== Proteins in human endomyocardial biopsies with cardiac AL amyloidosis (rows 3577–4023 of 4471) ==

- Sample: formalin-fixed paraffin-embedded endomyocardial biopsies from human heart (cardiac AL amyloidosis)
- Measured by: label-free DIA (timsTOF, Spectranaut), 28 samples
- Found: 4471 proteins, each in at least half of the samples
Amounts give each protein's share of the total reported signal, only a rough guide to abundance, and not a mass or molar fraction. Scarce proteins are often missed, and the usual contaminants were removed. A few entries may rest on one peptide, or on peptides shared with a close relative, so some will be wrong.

- CCDC9	17 ppm, detected in 25 of 28
- SLC20A2	17 ppm, detected in 22 of 28
- SPRYD7	17 ppm, detected in 19 of 28
- NRBP1	17 ppm, detected in 25 of 28
- LSM12	17 ppm, detected in 21 of 28
- RPAP1	17 ppm, detected in 15 of 28
- TBCD	17 ppm, detected in 25 of 28
- CSNK2B	17 ppm, detected in 21 of 28
- RBM12	17 ppm, detected in 22 of 28
- HNRNPLL	17 ppm, detected in 22 of 28
- ESAM	17 ppm, detected in 17 of 28
- HDDC3	17 ppm, detected in 25 of 28
- GSDME	17 ppm, detected in 21 of 28
- RGL2	17 ppm, detected in 19 of 28
- ATP6V1F	17 ppm, detected in 19 of 28
- MRPL2	17 ppm, detected in 16 of 28
- CD58	16 ppm, detected in 15 of 28
- TMEM231	16 ppm, detected in 23 of 28
- COMMD9	16 ppm, detected in 23 of 28
- TRMT112	16 ppm, detected in 16 of 28
- SF3A1	16 ppm, detected in 27 of 28
- CIAO2B	16 ppm, detected in 17 of 28
- MRPS12	16 ppm, detected in 24 of 28
- UBE3C	16 ppm, detected in 26 of 28
- MCUR1	16 ppm, detected in 24 of 28
- PRR4	16 ppm, detected in 17 of 28
- ITGB3	16 ppm, detected in 22 of 28
- PGM3	16 ppm, detected in 26 of 28
- GEMIN5	16 ppm, detected in 15 of 28
- MCAT	16 ppm, detected in 22 of 28
- MRE11	16 ppm, detected in 24 of 28
- SEC24D	16 ppm, detected in 19 of 28
- CTSA	16 ppm, detected in 23 of 28
- ALG11	16 ppm, detected in 22 of 28
- FMR1	16 ppm, detected in 25 of 28
- SLC1A4	16 ppm, detected in 17 of 28
- SEC11C	16 ppm, detected in 20 of 28
- PC	16 ppm, detected in 23 of 28
- FSD2	16 ppm, detected in 24 of 28
- EIF6	16 ppm, detected in 21 of 28
- TRIP11	16 ppm, detected in 23 of 28
- GIGYF2	16 ppm, detected in 26 of 28
- DCAF7	16 ppm, detected in 18 of 28
- ARMC8	16 ppm, detected in 25 of 28
- MTR	16 ppm, detected in 27 of 28
- BST1	16 ppm, detected in 18 of 28
- SRP72	16 ppm, detected in 26 of 28
- CD163	16 ppm, detected in 19 of 28
- ECE1	16 ppm, detected in 18 of 28
- TP53BP1	16 ppm, detected in 14 of 28
- CHRD	16 ppm, detected in 19 of 28
- WNT11	16 ppm, detected in 20 of 28
- CTF1	16 ppm, detected in 14 of 28
- LSM8	16 ppm, detected in 22 of 28
- MRAS	16 ppm, detected in 19 of 28
- SERINC1	16 ppm, detected in 22 of 28
- SYNE3	16 ppm, detected in 21 of 28
- EIF2AK2	16 ppm, detected in 27 of 28
- WNT6	16 ppm, detected in 16 of 28
- SLC1A3	16 ppm, detected in 23 of 28
- CELF2	16 ppm, detected in 25 of 28
- P3H1	16 ppm, detected in 23 of 28
- DAB2	16 ppm, detected in 21 of 28
- NDUFC1	16 ppm, detected in 19 of 28
- DIAPH1	16 ppm, detected in 24 of 28
- ASMTL	16 ppm, detected in 27 of 28
- B3GALT6	16 ppm, detected in 16 of 28
- FNIP2	16 ppm, detected in 14 of 28
- ACACA	16 ppm, detected in 19 of 28
- RCSD1	16 ppm, detected in 25 of 28
- NAV1	16 ppm, detected in 16 of 28
- LRRC8C	16 ppm, detected in 19 of 28
- ADGRE5	16 ppm, detected in 16 of 28
- LSM6	16 ppm, detected in 15 of 28
- NCSTN	16 ppm, detected in 22 of 28
- OAT	16 ppm, detected in 21 of 28
- SPARC	16 ppm, detected in 18 of 28
- MTMR9	16 ppm, detected in 23 of 28
- ACBD3	16 ppm, detected in 27 of 28
- EXOSC4	16 ppm, detected in 22 of 28
- SLC12A7	16 ppm, detected in 27 of 28
- AZU1	16 ppm, detected in 16 of 28
- CHDH	16 ppm, detected in 17 of 28
- SYNC	16 ppm, detected in 21 of 28
- PIP4P2	16 ppm, detected in 14 of 28
- NQO1	16 ppm, detected in 20 of 28
- FKBP10	16 ppm, detected in 15 of 28
- APBB1IP	16 ppm, detected in 16 of 28
- SCN5A	16 ppm, detected in 26 of 28
- GOLGA7	16 ppm, detected in 17 of 28
- L3HYPDH	16 ppm, detected in 18 of 28
- NHP2	16 ppm, detected in 17 of 28
- TBC1D13	16 ppm, detected in 20 of 28
- TNFAIP2	16 ppm, detected in 22 of 28
- PPFIA1	16 ppm, detected in 18 of 28
- EIPR1	15 ppm, detected in 26 of 28
- POMGNT2	15 ppm, detected in 23 of 28
- RBM25	15 ppm, detected in 23 of 28
- SON	15 ppm, detected in 21 of 28
- CCAR1	15 ppm, detected in 25 of 28
- POLR2B	15 ppm, detected in 24 of 28
- ITGB4	15 ppm, detected in 20 of 28
- TIAL1	15 ppm, detected in 21 of 28
- SNX4	15 ppm, detected in 23 of 28
- SFRP4	15 ppm, detected in 19 of 28
- NT5E	15 ppm, detected in 17 of 28
- PPP1R3F	15 ppm, detected in 20 of 28
- HABP4	15 ppm, detected in 19 of 28
- TAP1	15 ppm, detected in 21 of 28
- VAC14	15 ppm, detected in 24 of 28
- PIP4K2B	15 ppm, detected in 25 of 28
- GIMAP1	15 ppm, detected in 23 of 28
- XPO4	15 ppm, detected in 24 of 28
- EFL1	15 ppm, detected in 21 of 28
- COX15	15 ppm, detected in 24 of 28
- NUDT5	15 ppm, detected in 17 of 28
- LARP1	15 ppm, detected in 25 of 28
- IQGAP2	15 ppm, detected in 22 of 28
- MAPDA	15 ppm, detected in 22 of 28
- TEFM	15 ppm, detected in 24 of 28
- CNPY4	15 ppm, detected in 16 of 28
- TCEAL5/TCEAL3	15 ppm, detected in 21 of 28
- EFR3A	15 ppm, detected in 22 of 28
- PLCB3	15 ppm, detected in 23 of 28
- RAB3GAP2	15 ppm, detected in 26 of 28
- KCMF1	15 ppm, detected in 24 of 28
- MICALL2	15 ppm, detected in 14 of 28
- HSCB	15 ppm, detected in 22 of 28
- CASK	15 ppm, detected in 24 of 28
- STX16	15 ppm, detected in 23 of 28
- MRPL14	15 ppm, detected in 25 of 28
- MTIF3	15 ppm, detected in 24 of 28
- MAGOHB	15 ppm, detected in 25 of 28
- ANO10	15 ppm, detected in 20 of 28
- PCID2	15 ppm, detected in 24 of 28
- RAB3D	15 ppm, detected in 16 of 28
- TUBGCP2	15 ppm, detected in 26 of 28
- DIPK2A	15 ppm, detected in 22 of 28
- MCU	15 ppm, detected in 23 of 28
- ENSA	15 ppm, detected in 22 of 28
- TIMM29	15 ppm, detected in 14 of 28
- RANBP2	15 ppm, detected in 27 of 28
- OLFML2A	15 ppm, detected in 20 of 28
- PAXX	15 ppm, detected in 25 of 28
- RELCH	15 ppm, detected in 27 of 28
- NFKB1	15 ppm, detected in 17 of 28
- ANGPTL8	15 ppm, detected in 14 of 28
- GBA1	15 ppm, detected in 16 of 28
- BCL2	15 ppm, detected in 15 of 28
- DOCK1	15 ppm, detected in 21 of 28
- PLCB1	15 ppm, detected in 15 of 28
- AKAP13	15 ppm, detected in 26 of 28
- TRNT1	15 ppm, detected in 23 of 28
- SMARCA5	15 ppm, detected in 14 of 28
- VEGFB	15 ppm, detected in 16 of 28
- TIMM9	15 ppm, detected in 27 of 28
- CHD4	15 ppm, detected in 26 of 28
- SPATS2L	15 ppm, detected in 22 of 28
- PIP4K2C	15 ppm, detected in 20 of 28
- RETREG3	15 ppm, detected in 17 of 28
- CCDC90B	15 ppm, detected in 27 of 28
- DGAT1	15 ppm, detected in 22 of 28
- LHPP	15 ppm, detected in 19 of 28
- THOC6	15 ppm, detected in 23 of 28
- ATP6AP1	15 ppm, detected in 22 of 28
- NCK1	15 ppm, detected in 21 of 28
- ARAF	15 ppm, detected in 22 of 28
- FKBP11	15 ppm, detected in 15 of 28
- LUC7L	15 ppm, detected in 16 of 28
- HACD1	15 ppm, detected in 20 of 28
- FBXO40	15 ppm, detected in 18 of 28
- PIGT	15 ppm, detected in 24 of 28
- MME	15 ppm, detected in 17 of 28
- PIK3R1	15 ppm, detected in 19 of 28
- CILP2	15 ppm, detected in 14 of 28
- WDR26	15 ppm, detected in 18 of 28
- SDC4	15 ppm, detected in 15 of 28
- ITPA	15 ppm, detected in 17 of 28
- NDUFB2	15 ppm, detected in 23 of 28
- CORO7	15 ppm, detected in 21 of 28
- PNPLA8	14 ppm, detected in 19 of 28
- TM9SF4	14 ppm, detected in 17 of 28
- RNF146	14 ppm, detected in 16 of 28
- SPAG7	14 ppm, detected in 19 of 28
- GTF2F2	14 ppm, detected in 20 of 28
- ERLEC1	14 ppm, detected in 18 of 28
- GGCX	14 ppm, detected in 14 of 28
- MYEF2	14 ppm, detected in 20 of 28
- LGI2	14 ppm, detected in 17 of 28
- CNRIP1	14 ppm, detected in 21 of 28
- AKAP9	14 ppm, detected in 22 of 28
- GOLGA2	14 ppm, detected in 26 of 28
- PLEKHA7	14 ppm, detected in 24 of 28
- GGH	14 ppm, detected in 21 of 28
- MRPL27	14 ppm, detected in 21 of 28
- APPL2	14 ppm, detected in 18 of 28
- STX18	14 ppm, detected in 24 of 28
- AFM	14 ppm, detected in 21 of 28
- CYFIP2	14 ppm, detected in 21 of 28
- SLC41A3	14 ppm, detected in 22 of 28
- MRPL35	14 ppm, detected in 19 of 28
- ATG7	14 ppm, detected in 21 of 28
- BOLA2	14 ppm, detected in 22 of 28
- USP2	14 ppm, detected in 16 of 28
- INSR	14 ppm, detected in 22 of 28
- FBXO7	14 ppm, detected in 21 of 28
- PARP9	14 ppm, detected in 14 of 28
- ENPEP	14 ppm, detected in 19 of 28
- DHX32	14 ppm, detected in 22 of 28
- POGLUT3	14 ppm, detected in 24 of 28
- LAMTOR5	14 ppm, detected in 22 of 28
- GLTP	14 ppm, detected in 22 of 28
- PPP6R1	14 ppm, detected in 19 of 28
- GNB4	14 ppm, detected in 16 of 28
- PPP3CC	14 ppm, detected in 17 of 28
- HDDC2	14 ppm
- BPGM	14 ppm, detected in 19 of 28
- NUP205	14 ppm, detected in 27 of 28
- ZFYVE16	14 ppm, detected in 16 of 28
- PSMB8	14 ppm, detected in 24 of 28
- STK39	14 ppm, detected in 26 of 28
- HABP2	14 ppm, detected in 15 of 28
- CYP20A1	14 ppm, detected in 17 of 28
- ELMO2	14 ppm, detected in 22 of 28
- GP1BA	14 ppm, detected in 14 of 28
- TANC1	14 ppm, detected in 27 of 28
- HGF	14 ppm, detected in 18 of 28
- ACOX2	14 ppm, detected in 26 of 28
- USP13	14 ppm, detected in 20 of 28
- SF3A2	14 ppm, detected in 22 of 28
- ALKBH5	14 ppm, detected in 24 of 28
- OSBPL11	14 ppm, detected in 21 of 28
- PHYKPL	14 ppm, detected in 22 of 28
- PLCG1	14 ppm, detected in 19 of 28
- MPP7	14 ppm, detected in 21 of 28
- CTCF	14 ppm, detected in 26 of 28
- GOLT1B	14 ppm, detected in 21 of 28
- FSTL1	14 ppm, detected in 24 of 28
- MOCS1	14 ppm, detected in 23 of 28
- RBM12B	14 ppm, detected in 21 of 28
- SKIC8	14 ppm, detected in 19 of 28
- SPOCK1	14 ppm, detected in 17 of 28
- PPP1R14A	14 ppm, detected in 21 of 28
- PLXNB2	14 ppm, detected in 25 of 28
- THBS3	14 ppm, detected in 22 of 28
- CSTF2	14 ppm, detected in 15 of 28
- UAP1L1	14 ppm, detected in 24 of 28
- LAMA3	14 ppm, detected in 20 of 28
- CAD	14 ppm, detected in 22 of 28
- PIGS	14 ppm
- RMDN3	14 ppm, detected in 16 of 28
- SENP8	14 ppm, detected in 23 of 28
- NRDC	13 ppm, detected in 19 of 28
- MYO1E	13 ppm, detected in 18 of 28
- DAAM1	13 ppm, detected in 18 of 28
- EPS8	13 ppm, detected in 18 of 28
- GUSB	13 ppm, detected in 21 of 28
- NPNT	13 ppm, detected in 22 of 28
- PSME3	13 ppm, detected in 20 of 28
- FDX2	13 ppm, detected in 27 of 28
- RGN	13 ppm, detected in 18 of 28
- RBFOX2	13 ppm, detected in 20 of 28
- SEPTIN6	13 ppm, detected in 23 of 28
- P3H3	13 ppm, detected in 15 of 28
- RMND1	13 ppm, detected in 19 of 28
- GLYR1	13 ppm, detected in 23 of 28
- ISG15	13 ppm, detected in 23 of 28
- MPRIP	13 ppm, detected in 20 of 28
- KIFBP	13 ppm, detected in 19 of 28
- RHAG	13 ppm, detected in 17 of 28
- HAAO	13 ppm, detected in 19 of 28
- DNAAF5	13 ppm, detected in 21 of 28
- KLHL22	13 ppm, detected in 18 of 28
- MTRF1L	13 ppm, detected in 21 of 28
- COMMD2	13 ppm, detected in 20 of 28
- ZZEF1	13 ppm, detected in 24 of 28
- ADI1	13 ppm, detected in 20 of 28
- CTPS2	13 ppm, detected in 24 of 28
- LIPE	13 ppm, detected in 23 of 28
- ARFGAP1	13 ppm, detected in 17 of 28
- PDXDC1	13 ppm, detected in 15 of 28
- UBE3B	13 ppm, detected in 19 of 28
- FBL	13 ppm, detected in 22 of 28
- CPSF6	13 ppm, detected in 23 of 28
- APLP2	13 ppm, detected in 24 of 28
- CYBC1	13 ppm, detected in 19 of 28
- GOSR1	13 ppm, detected in 25 of 28
- GFAP	13 ppm, detected in 18 of 28
- LEMD3	13 ppm, detected in 21 of 28
- COG6	13 ppm, detected in 21 of 28
- TRIM26	13 ppm, detected in 18 of 28
- BZW1	13 ppm, detected in 17 of 28
- PRP4K	13 ppm, detected in 17 of 28
- PARP4	13 ppm, detected in 20 of 28
- TRIM32	13 ppm, detected in 27 of 28
- ABCF2	13 ppm, detected in 18 of 28
- FASTKD5	13 ppm, detected in 20 of 28
- BTF3	13 ppm, detected in 17 of 28
- UBE2H	13 ppm, detected in 19 of 28
- PKIA	13 ppm, detected in 21 of 28
- ANKS1A	13 ppm, detected in 25 of 28
- PPP1R2	13 ppm, detected in 26 of 28
- SNCA	13 ppm, detected in 25 of 28
- MRPS6	13 ppm, detected in 22 of 28
- SHOC2	13 ppm, detected in 18 of 28
- RUFY1	13 ppm, detected in 21 of 28
- EI24	13 ppm, detected in 16 of 28
- TGFB1	13 ppm, detected in 14 of 28
- CHST7	13 ppm, detected in 24 of 28
- FTO	13 ppm, detected in 19 of 28
- ALG2	13 ppm, detected in 21 of 28
- VPS37A	13 ppm, detected in 25 of 28
- NUDCD3	13 ppm, detected in 22 of 28
- FIBP	13 ppm, detected in 18 of 28
- CACNA1C	13 ppm, detected in 22 of 28
- HTT	13 ppm, detected in 24 of 28
- SHBG	13 ppm, detected in 20 of 28
- NUB1	13 ppm, detected in 23 of 28
- HSBP1	13 ppm, detected in 21 of 28
- EIF2B3	13 ppm, detected in 23 of 28
- TFCP2	13 ppm, detected in 16 of 28
- TRAPPC5	12 ppm, detected in 23 of 28
- JAK1	12 ppm, detected in 23 of 28
- COG1	12 ppm, detected in 22 of 28
- PCDH7	12 ppm, detected in 14 of 28
- TP53RK	12 ppm, detected in 18 of 28
- MMP19	12 ppm, detected in 16 of 28
- P4HA2	12 ppm, detected in 19 of 28
- DIP2B	12 ppm, detected in 25 of 28
- SPART	12 ppm, detected in 22 of 28
- MYCBP2	12 ppm, detected in 26 of 28
- MIB2	12 ppm, detected in 17 of 28
- ASPSCR1	12 ppm, detected in 15 of 28
- TPD52L1	12 ppm, detected in 14 of 28
- FAM120B	12 ppm, detected in 22 of 28
- RPS4Y1	12 ppm, detected in 14 of 28
- CHMP5	12 ppm, detected in 15 of 28
- KIF13A	12 ppm, detected in 24 of 28
- SCAMP2	12 ppm, detected in 17 of 28
- POLR2H	12 ppm, detected in 24 of 28
- DCTN6	12 ppm, detected in 15 of 28
- UBA2	12 ppm, detected in 22 of 28
- SDC2	12 ppm, detected in 16 of 28
- MBOAT7	12 ppm, detected in 18 of 28
- ANKMY2	12 ppm, detected in 21 of 28
- SLC4A1AP	12 ppm, detected in 21 of 28
- ANO6	12 ppm, detected in 25 of 28
- GIMAP8	12 ppm, detected in 24 of 28
- TIMM10B	12 ppm, detected in 18 of 28
- GALNT17	12 ppm, detected in 22 of 28
- SETD7	12 ppm, detected in 15 of 28
- CDC42BPA	12 ppm, detected in 22 of 28
- NUP107	12 ppm, detected in 25 of 28
- RAE1	12 ppm, detected in 17 of 28
- FAM114A1	12 ppm, detected in 21 of 28
- BMP8B/BMP8A	12 ppm, detected in 14 of 28
- COG2	12 ppm, detected in 18 of 28
- RALGAPB	12 ppm, detected in 20 of 28
- TOMM40L	12 ppm, detected in 18 of 28
- FGF1	12 ppm, detected in 25 of 28
- COG7	12 ppm, detected in 17 of 28
- ACAT2	12 ppm, detected in 26 of 28
- USP11	12 ppm, detected in 21 of 28
- TWF1	12 ppm, detected in 19 of 28
- TSC22D4	12 ppm, detected in 17 of 28
- SCRN1	12 ppm, detected in 18 of 28
- BCLAF1	12 ppm, detected in 20 of 28
- SART1	12 ppm, detected in 22 of 28
- SLC2A3/SLC2A14	12 ppm, detected in 16 of 28
- FBXL20	12 ppm, detected in 20 of 28
- MARK2	12 ppm, detected in 24 of 28
- NUP214	12 ppm, detected in 21 of 28
- COX11	12 ppm, detected in 16 of 28
- FRZB	12 ppm, detected in 17 of 28
- SMCHD1	12 ppm, detected in 24 of 28
- OSBPL8	12 ppm, detected in 18 of 28
- RARS2	12 ppm, detected in 22 of 28
- HIKESHI	12 ppm, detected in 21 of 28
- TBL2	12 ppm, detected in 26 of 28
- NAA50	12 ppm, detected in 20 of 28
- S100A14	12 ppm, detected in 18 of 28
- NDUFA1	12 ppm, detected in 15 of 28
- ODR4	12 ppm, detected in 17 of 28
- TFB1M	12 ppm, detected in 25 of 28
- VPS8	12 ppm, detected in 18 of 28
- RETREG1	12 ppm, detected in 18 of 28
- PIK3CA	12 ppm, detected in 22 of 28
- GNPDA2	12 ppm, detected in 16 of 28
- SMARCA2	12 ppm, detected in 16 of 28
- ELOVL1	12 ppm, detected in 26 of 28
- MUSTN1	12 ppm, detected in 26 of 28
- SNW1	12 ppm, detected in 16 of 28
- PPP1R18	12 ppm, detected in 16 of 28
- TBL1XR1	12 ppm, detected in 23 of 28
- ADCK5	12 ppm, detected in 23 of 28
- USE1	12 ppm, detected in 17 of 28
- SNCG	11 ppm, detected in 15 of 28
- FOCAD	11 ppm, detected in 18 of 28
- GPN1	11 ppm, detected in 23 of 28
- PDE6D	11 ppm, detected in 15 of 28
- RAB25	11 ppm, detected in 23 of 28
- COMMD5	11 ppm, detected in 16 of 28
- C2CD5	11 ppm, detected in 14 of 28
- ZNRD2	11 ppm, detected in 15 of 28
- CSNK1G3	11 ppm, detected in 21 of 28
- GALE	11 ppm, detected in 21 of 28
- CHST12	11 ppm, detected in 16 of 28
- LAD1	11 ppm, detected in 21 of 28
- NUP58	11 ppm, detected in 14 of 28
- RBM4	11 ppm, detected in 20 of 28
- TSC2	11 ppm, detected in 16 of 28
- TPD52	11 ppm, detected in 23 of 28
- HMGN4	11 ppm, detected in 17 of 28
- CCDC43	11 ppm, detected in 26 of 28
- CUX1	11 ppm, detected in 19 of 28
- LRRC14B	11 ppm, detected in 24 of 28
- SULT1A3/SULT1A4	11 ppm, detected in 20 of 28
- STAG1	11 ppm, detected in 17 of 28
- RBM17	11 ppm, detected in 22 of 28
- SRSF9	11 ppm, detected in 15 of 28
- LY96	11 ppm, detected in 15 of 28
- FKBP15	11 ppm, detected in 22 of 28
- GBP1	11 ppm, detected in 24 of 28
- CRP	11 ppm, detected in 15 of 28
- CBX1	11 ppm, detected in 15 of 28
- TAF15	11 ppm, detected in 20 of 28
- SNRPA	11 ppm, detected in 21 of 28
- HYI	11 ppm, detected in 16 of 28
- CHPF	11 ppm, detected in 18 of 28
- KIF2A	11 ppm, detected in 17 of 28
- IFIT1	11 ppm, detected in 16 of 28
- RAB3GAP1	11 ppm, detected in 24 of 28
- MEST	11 ppm, detected in 18 of 28
- COG4	11 ppm, detected in 15 of 28
- DNAJC8	11 ppm, detected in 15 of 28
- SLC12A2	11 ppm, detected in 23 of 28
- TRIM3	11 ppm, detected in 21 of 28
- CLEC11A	11 ppm, detected in 14 of 28
- KRAS	11 ppm, detected in 19 of 28
- AACS	11 ppm, detected in 22 of 28
- STK25	11 ppm, detected in 18 of 28
- ABRAXAS2	11 ppm, detected in 17 of 28
- PCNP	11 ppm, detected in 24 of 28
- GHDC	11 ppm, detected in 19 of 28
- EGLN1	11 ppm, detected in 14 of 28
- MRI1	11 ppm, detected in 23 of 28
- ICAM2	11 ppm, detected in 22 of 28